# rrbp1b, Ribosome-binding protein 1b in Danio rerio

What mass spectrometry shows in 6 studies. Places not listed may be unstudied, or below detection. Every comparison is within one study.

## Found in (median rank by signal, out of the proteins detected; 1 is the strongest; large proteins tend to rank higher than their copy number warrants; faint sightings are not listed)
  liver: rank 390 of 5200 (1 study)
  embryo: rank 380 of 1000 (2 studies, 280 to 470)
  larval trunk: rank 970 of 5700 (1 study)
  larva: rank 830 of 1300 (1 study)
  PAC2 cells: rank 3100 of 6400 (1 study)

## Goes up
  zebrafish PAC2 embryonic cell line cultured cells | day 14 (stationary phase) vs day 8 (exponential phase) | 2.4x (n=4)
  zebrafish PAC2 embryonic cell line cultured cells | day 28 (late stationary phase) vs day 4 (early exponential phase) | 2.1x (n=3)
  zebrafish PAC2 embryonic cell line cultured cells | day 18 (early stationary phase) vs day 7 (mid-exponential phase) | 1.8x (n=3)